## Neural cell adhesion molecule L1-like protein (Chl1), Mus musculus

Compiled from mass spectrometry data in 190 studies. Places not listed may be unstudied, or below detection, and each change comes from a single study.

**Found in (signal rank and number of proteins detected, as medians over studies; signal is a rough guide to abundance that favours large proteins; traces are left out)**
cerebrospinal fluid — #120 of 900 (8 studies, middle half 85 to 150)
peripheral nerve — #300 of 2900 (1 study)
tendon — #290 of 2300 (1 study)
thalamus — #820 of 8800 (1 study)
hippocampal slice culture — #410 of 1800 (1 study)
cultured hippocampal neurons — #680 of 4400 (1 study)
blood plasma — #550 of 2400 (1 study)
cortico-hippocampal neurons — #720 of 3800 (1 study)
medial prefrontal cortex — #690 of 2400 (1 study)
cortical neurons — #1100 of 5800 (6 studies, 420 to 1800)
prefrontal cortex — #1100 of 5600 (4 studies, 920 to 1200)
spinal cord neural stem cells — #1100 of 5400 (1 study)
sciatic nerve — #1200 of 5500 (6 studies, 140 to 1600)
primary neurons — #1600 of 9200 (1 study)
neural stem cells — #1200 of 4000 (1 study)
hypothalamus — #1500 of 6200 (6 studies, 910 to 1700)
hippocampal neurons — #1600 of 7300 (2 studies, 1300 to 1900)
cerebellum — #1100 of 3600 (11 studies, middle half 1100 to 1400)
cortical cultures — #1300 of 4200 (1 study)
cortex — #1400 of 5400 (2 studies, 1100 to 1800)
brain — #1500 of 5400 (39 studies, middle half 1100 to 2000)
hippocampus — #1400 of 4300 (38 studies, middle half 980 to 1700)
cerebral cortex — #1400 of 4800 (14 studies, middle half 1200 to 1700)
dorsal root ganglion — #2000 of 7900 (3 studies, 390 to 2200)
nucleus accumbens — #1700 of 5400 (1 study)
cornea — #780 of 1100 (1 study)
brainstem — #1700 of 5000 (2 studies, 1100 to 2200)
corpus callosum — #1700 of 5100 (2 studies, 1600 to 1900)
striatum — #1800 of 5700 (7 studies, 1300 to 2900)
ventral tegmental area — #1400 of 3200 (1 study)
cecal submucosal edema — #1100 of 2100 (1 study)
spinal cord — #1500 of 3400 (4 studies, 1100 to 1600)
cortical cultures (Mus musculus with Human alphaherpesvirus 1) — #1600 of 4100 (1 study)
midbrain — #1800 of 5100 (1 study)
embryonic cerebral cortex — #2000 of 6200 (2 studies, 2000 to 2100)
large intestine — #2300 of 7300 (1 study)
mixed forebrain culture — #1600 of 3300 (1 study)
paw skin — #2500 of 6900 (2 studies, 2400 to 2600)
embryo head — #2700 of 7400 (1 study)
hippocampal CA pyramidal cell layer — #2000 of 3800 (1 study)
dentate gyrus — #2000 of 3800 (2 studies, 1900 to 2100)
spinal cord stem cell cultures — #2800 of 7700 (1 study)
hippocampal graft (Homo sapiens with Mus musculus) — #2900 of 7600 (1 study)
stomach — #3000 of 7700 (3 studies, 2700 to 3200)
frontal cortex — #2600 of 5400 (2 studies, 1900 to 3200)
colon — #3400 of 8200 (4 studies, 1900 to 5400)
dentate gyrus granule cell layer — #2400 of 3700 (1 study)
brown adipose tissue — #2900 of 5300 (2 studies)
retina — #3600 of 7500 (2 studies, 3500 to 3600)
jejunum — #3700 of 7600 (2 studies, 2600 to 4900)
intestine — #4000 of 7800 (2 studies, 3500 to 4400)
small intestine — #3600 of 6000 (2 studies, 3400 to 3900)
heart — #3200 of 4600 (1 study)
subcutaneous white adipose tissue — #4000 of 7100 (2 studies, 3700 to 4200)
MIN6 cells — #4900 of 8300 (1 study)
lung — #4800 of 8000 (2 studies, 3500 to 6100)
subcutaneous adipose tissue — #5900 of 8700 (1 study)

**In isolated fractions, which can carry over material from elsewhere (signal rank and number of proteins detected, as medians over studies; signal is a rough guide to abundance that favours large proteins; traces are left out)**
primary neurons, secretome — #2 of 97 (1 study)
primary neurons, culture medium — #6 of 450 (2 studies, 2 to 10)
cortical cultures, culture medium — #170 of 2500 (1 study)
cerebrospinal fluid, depleted of abundant proteins — #61 of 220 (1 study)
cortical cultures, culture medium (Mus musculus with Human alphaherpesvirus 1) — #250 of 2600 (1 study)
brain, membranes — #450 of 4300 (2 studies, 380 to 510)
MC38 cells, culture medium — #320 of 1800 (1 study)
frontal cortex, synaptosomes — #550 of 3100 (1 study)
cerebral cortex, synaptoneurosomes — #1000 of 8600 (1 study)
brain and spinal cord, myelin — #760 of 4400 (1 study)
cerebellum, synaptic membranes — #720 of 3000 (1 study)
forebrain, integral membranes — #580 of 1900 (1 study)
cortical neuron neurites, neurites — #920 of 4500 (1 study)
cerebral cortex, cytosol — #1600 of 8200 (1 study)
hippocampus, synaptosomes — #1500 of 6400 (2 studies, 1400 to 1700)
hippocampus, cytosol — #1700 of 7800 (1 study)
striatum, synaptosomes — #2300 of 7800 (1 study)
cerebral cortex, synaptosomes — #2400 of 8100 (1 study)

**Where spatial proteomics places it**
plasma membrane — primary neurons

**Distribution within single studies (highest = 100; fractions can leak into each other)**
brain 100, kidney 20, liver 16
brain 100, liver 28, kidney 24
brain 100, large intestine 63, stomach 45, small intestine 40, down to spleen 19
sciatic nerve 100, dorsal spinal cord 91, dorsal root ganglion 42, paw skin 27

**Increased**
Pex2 knockout vs control, in brainstem of 10-day-old mice: 1.5-fold (n=5)
homozygous BACE1 D289N knock-in vs heterozygous knock-in, in primary cortical neurons from E16 mouse embryos, cultured 6 days in vitro: 1.6-fold (n=5)
E15.5 vs E14, in neocortex lysate of CD-1 mice: 18-fold (n=3)
P0 vs E17, in neocortex lysate of CD-1 mice: 2-fold (n=3)
14-week-old vs 4-week-old females, in sciatic nerve of C57BL/6J mice: 2.2-fold (n=3)
spared nerve injury vs sham surgery, 7 days after, in sciatic nerve of 4-week-old male mice: 1.6-fold (n=6)

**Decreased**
Compound 27 Elovl1 inhibitor (7 days) vs vehicle, in membrane fraction of bone marrow cells from INR leukemic mice co-cultured with bone marrow endothelial cells: 1.7-fold (n=3)
4 weeks vs 1 week of age, in brain of C57BL/6J mice: 2.8-fold (n=9)
high-fat diet vs normal chow diet, in interscapular brown adipose tissue of mice: 1.8-fold (n=4)
Sindbis-eGFP vector (72 h) vs PBS injection, in organotypic hippocampal slice cultures from C57BL/6 mouse pups: 3.6-fold (n=6)

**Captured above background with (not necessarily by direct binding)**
photosensitizer compound 2 vs control compound, in cerebellum homogenates of 5-week-old mice: 34-fold (n=3)
light irradiation (100 mA) vs no light, in biotin-labeled proteins enriched from mouse cerebellum after in vivo photo-proximity labeling with GRID2 nanobody Nb381-DBF and labeling reagent 2: 2.1-fold (n=2)
light irradiation (100 mA) vs no light, in biotin-labeled proteins enriched from mouse cerebellum after in vivo photo-proximity labeling with GRID2 nanobody Nb381-DBF and labeling reagent 3 (Hyd-PEG4-dBt): 2.2-fold (n=2)
anti-IgLON5 antibody-induced IgLON5 cluster proximity labeling vs control IgG labeling, in primary hippocampal neurons from wild-type neonatal mice cultured to DIV12, biotinylated by antibody-guided proximity labeling: 13-fold (n=4)

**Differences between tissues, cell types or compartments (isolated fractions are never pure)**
brain capillary fraction vs whole brain lysate, in Mus musculus: 5-fold lower (n=4)
cerebellum vs hippocampus, males, in Mus musculus synaptic membranes: 1.8-fold higher (n=4)
cerebellum vs frontal cortex, in Mus musculus: 1.5-fold higher (n=8)
dorsal spinal cord vs dorsal root ganglia, in Mus musculus: 2.2-fold higher (n=6)
kidney vs brain, in Mus musculus: 5.1-fold lower (n=2)
kidney vs brain, in Mus musculus: 4.2-fold lower (n=2)
liver vs brain, in Mus musculus: 6.1-fold lower (n=2)
liver vs brain, in Mus musculus: 3.6-fold lower (n=2)

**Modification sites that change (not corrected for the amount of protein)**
S1151 phosphorylation (P70232): TrkC D240A;D242A knock-in vs wild type, in cortex of 4-6 week-old mice: 1.4-fold lower (n=4)